== Danio rerio setd3 (Actin-histidine N-methyltransferase) ==

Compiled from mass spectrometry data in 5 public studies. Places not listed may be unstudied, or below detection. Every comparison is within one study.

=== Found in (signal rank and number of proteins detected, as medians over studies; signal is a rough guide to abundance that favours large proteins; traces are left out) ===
• PAC2 cells	#1600 of 6400 (1 study)
• embryo	#2100 of 7700 (1 study)
• atrium	#2800 of 5300 (1 study)
• larval trunk	#2900 of 5700 (1 study)
• liver	#3100 of 5200 (1 study)
• ventricle	#3100 of 5000 (1 study)